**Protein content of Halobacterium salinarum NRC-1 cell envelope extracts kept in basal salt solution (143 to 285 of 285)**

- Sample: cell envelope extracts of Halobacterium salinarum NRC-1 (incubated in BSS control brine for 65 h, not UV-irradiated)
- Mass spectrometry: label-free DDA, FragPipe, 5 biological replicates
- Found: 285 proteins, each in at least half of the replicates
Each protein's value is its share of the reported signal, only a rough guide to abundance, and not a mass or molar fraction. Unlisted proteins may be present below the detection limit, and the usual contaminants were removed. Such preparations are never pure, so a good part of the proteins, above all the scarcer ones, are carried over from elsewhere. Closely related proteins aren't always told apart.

Gene,Description,Amount (%),Seen in
cbiM,Putative cobalt transport protein CbiM,0.086,5/5
htr16,Htr16 transducer,0.085,5/5
VNG_0660H,Cox cluster protein,0.08,5/5
menA,"1,4-dihydroxy-2-naphthoate octaprenyltransferase",0.08,5/5
sec11,Signal peptidase I,0.077,5/5
VNG_0669H,ABC-type transport system permease protein,0.076,5/5
VNG_1375C,histidine kinase,0.075,5/5
VNG_1164C,Mechanosensitive channel protein MscS,0.074,5/5
VNG_0354C,Abi/CAAX domain protein,0.071,5/5
pgsA,CDP-diacylglycerol-glycerol-3-phosphate 3-phosphatidyltransferase,0.07,5/5
caaX,Peptidase M48 family protein (Homolog to CAAXprenyl protease),0.068,5/5
dip1,DNA damage-inducible protein,0.066,5/5
mscS2,Mechanosensitive channel protein MscS,0.065,5/5
nhaC2,Na+/H+ antiporter,0.065,5/5
yvgX,Molybdenum-binding protein,0.062,5/5
ylnA,Phosphate transporter,0.061,5/5
VNG_2064H,TIGR03663 family protein,0.06,5/5
mrpB2,Mrp-type sodium/proton antiporter system subunitB2,0.058,4/5
VNG_0178H,Homolog to restriction system mrr,0.055,5/5
arsB,Arsenite transport protein,0.054,5/5
zntA,P-type transport ATPase (Probable substratezinc/cadmium),0.054,5/5
panF,Pantothenate permease,0.053,5/5
VNG_0858C,Probable rhomboid family protease,0.053,5/5
blh,"Probable beta-carotene 15,15'-dioxygenase Blh",0.051,5/5
tatC2,Sec-independent protein translocase protein TatC,0.05,5/5
dld,D-lactate dehydrogenase,0.049,5/5
VNG_0244H,Yip1 domain protein,0.047,5/5
fxsA,FxsA domain protein,0.045,5/5
VNG_0591C,ArsR family transcription regulator,0.045,5/5
appB,ABC-type transport system permease protein(Probable substrate dipeptide/oligopeptide),0.045,5/5
trkH1,TRK potassium uptake system protein,0.044,5/5
VNG_0993H,Uncharacterized protein,0.043,5/5
VNG_1249C,ABC-type transport system permease protein,0.043,5/5
VNG_0999H,Uncharacterized protein,0.043,5/5
pchA2,Ion channel pore / TrkA domain protein,0.042,5/5
mrpC,Mrp-type sodium/proton antiporter system subunitC,0.042,5/5
VNG_0562C,NADH:quinone oxidoreductase/Mrp antiporter membrane subunit domain-containing protein,0.042,5/5
cef,Cation efflux system protein (Zinc/cadmium),0.041,5/5
tatC1,Sec-independent protein translocase protein TatC,0.04,5/5
VNG_0907H,Uncharacterized protein,0.038,5/5
cydB,CydB,0.037,5/5
VNG_2307C,Phosphate transporter,0.037,5/5
VNG_2532H,Uncharacterized protein,0.036,5/5
traB,Possible signaling protein,0.035,5/5
VNG_1849H,HPP family protein,0.035,5/5
cysT1,ABC-type transport system permease protein(Probable substrate thiamine),0.034,5/5
VNG_1974H,DUF1628 domain protein,0.034,5/5
VNG_0230C,DUF2070 family protein,0.034,5/5
VNG_0472H,DUF2178 family protein,0.033,5/5
VNG_0463C,Uncharacterized protein,0.033,5/5
ptp,Probable flippase AglR,0.033,5/5
secE,Protein translocase subunit SecE,0.032,5/5
VNG_0779C,S1 motif domain-containing protein,0.032,5/5
VNG_0822C,Type II secretion system protein GspF domain-containing protein,0.03,5/5
sop1,Sensory rhodopsin-1,0.027,5/5
cat2,Cationic amino acid transporter,0.027,5/5
VNG_1056C,AlkP-core domain protein,0.027,5/5
appC,ABC-type transport system permease protein(Probable substrate dipeptide/oligopeptide),0.027,5/5
VNG_2455C,Nucleoside recognition protein,0.026,5/5
ugpA,ABC-type transport system permease protein(Probable substrate glycerol-3-phosphate),0.026,5/5
VNG_2199H,Urease accessory protein UreH-like transmembrane domain-containing protein,0.026,5/5
VNG_0927C,Uncharacterized protein,0.025,5/5
VNG_6120H,Vng6120h,0.024,5/5
arlG2,ArlG2 protein (Homolog to arl cluster proteinArlG),0.024,5/5
VNG_1993H,Abi/CAAX domain protein,0.023,5/5
yocR,Sodium-dependent transporter,0.023,4/5
ccp,Cytochrome aa3 controlling protein,0.022,5/5
ush,5'-nucleotidase family hydrolase,0.022,5/5
VNG_0130H,Uncharacterized protein,0.022,5/5
ctaB,Protoheme IX farnesyltransferase,0.021,5/5
VNG_0724H,Uncharacterized protein,0.021,5/5
VNG_0846C,VKGC domain protein,0.021,5/5
VNG_1782C,DUF92 family protein,0.021,5/5
VNG_1050H,TRAM domain protein,0.02,5/5
VNG_0670H,Small CPxCG-related zinc finger protein,0.02,5/5
VNG_1409C,DUF63 family protein,0.02,5/5
trp4,"ABC transporter, ATP-binding protein homolog",0.019,5/5
VNG_1455H,DoxX domain protein,0.019,5/5
phnE,ABC-type transport system permease protein(Probable substrate phosphate/phosphonate),0.019,5/5
VNG_1002H,Uncharacterized protein,0.019,5/5
VNG_0631C,Glycosyltransferase RgtA/B/C/D-like domain-containing protein,0.019,5/5
VNG_1675H,J domain-containing protein,0.019,5/5
VNG_2179H,DUF1628 domain protein,0.019,5/5
VNG_1387H,Uncharacterized protein,0.018,5/5
VNG_0911H,C2H2-type domain-containing protein,0.017,5/5
VNG_0708H,Uncharacterized protein,0.017,4/5
VNG_1732C,Potassium channel domain-containing protein,0.017,5/5
VNG_2458C,MgtE family transport protein,0.016,5/5
VNG_2027H,Small CPxCG-related zinc finger protein,0.015,5/5
mrr,Mrr restriction system protein homolog,0.015,5/5
trkH2,TRK potassium uptake system protein,0.015,5/5
kdpB,Potassium-transporting ATPase ATP-binding subunit,0.014,5/5
VNG_0188H,Major facilitator superfamily transport protein,0.014,4/5
VNG_0920H,Glycosyltransferase RgtA/B/C/D-like domain-containing protein,0.014,5/5
cbiQ,ABC-type transport system permease protein(Probable substrate cobalt),0.014,5/5
VNG_1678H,DUF2178 family protein,0.014,4/5
arlF,Arl cluster protein ArlF,0.014,5/5
fapJ,Archaellar motor/biogenesis protein ArlJ,0.013,5/5
sfuB,ABC-type transport system permease protein,0.013,5/5
phoT1_1,Phosphate transporter,0.013,3/5
hcpD,Halocyanin HcpD,0.011,5/5
VNG_2591C,DUF389 family protein,0.011,5/5
VNG_1820H,Uncharacterized protein,0.011,5/5
dinF,DNA damage-inducible protein,0.011,5/5
VNG_0737H,DUF8142 domain-containing protein,0.0098,5/5
htr17,Htr17 transducer,0.0096,5/5
VNG_0197C,UPF0104 family protein,0.0092,4/5
VNG_2097C,DUF418 domain protein,0.0086,5/5
VNG_6293C,DMT superfamily transport protein,0.0086,5/5
VNG_2419C,Major facilitator superfamily transport protein,0.0085,5/5
VNG_0505C,DUF21/CBS domain protein,0.0082,5/5
VNG_1978H,Uncharacterized protein,0.0079,5/5
VNG_0408H,Peptidase M48 family protein,0.0079,4/5
VNG_1744H,ZIP family metal transporter,0.0069,4/5
VNG_1514H,DUF649 family protein,0.0068,5/5
VNG_0590H,DUF2269 family protein,0.0068,5/5
lye,Lycopene elongase/hydratase,0.0063,5/5
kdpC,Potassium-transporting ATPase KdpC subunit,0.0052,5/5
VNG_1852H,DUF63 family protein,0.0051,3/5
VNG_1687C,Major facilitator superfamily transport protein,0.0047,4/5
VNG_2625C,PrsW family protein,0.0046,5/5
VNG_0057H,O-antigen ligase,0.0043,4/5
VNG_2105H,Uncharacterized protein,0.0042,5/5
gufA,GufA family transport protein (Probablesubstrate zinc),0.0038,5/5
fhuG,ABC-type transport system permease protein,0.0038,4/5
brp,"Probable beta-carotene 15,15'-dioxygenase Brp",0.0035,5/5
cyo,Archaeosortase A,0.003,5/5
VNG_6195H,Small CPxCG-related zinc finger protein,0.0029,5/5
VNG_0050C,Probable RfbX family transport protein,0.0029,3/5
VNG_0979H,Glycerophosphoryl diester phosphodiesterase membrane domain-containing protein,0.0027,3/5
cruF,Bisanhydrobacterioruberin hydratase,0.0027,3/5
asd,Putative archaetidylserine decarboxylase proenzyme,0.0026,5/5
VNG_2535H,PsiE domain protein,0.0023,5/5
alkK,Medium-chain acyl-CoA ligase,0.002,5/5
VNG_1525C,DUF4010 domain-containing protein,0.002,4/5
VNG_1178H,Uncharacterized protein,0.002,4/5
bap,Bacterioopsin-associated protein,0.0014,3/5
VNG_0466C,ABC-2 type transporter transmembrane domain-containing protein,0.0013,3/5
trkH3,TRK potassium uptake system protein,0.0012,3/5
VNG_1026H,DUF457 family protein,0.001,3/5
VNG_2246H,Uncharacterized protein,0.00091,4/5
sgb,Probable RfbX family transport protein,0.00071,4/5
VNG_0080H,VanZ family protein,0.00065,3/5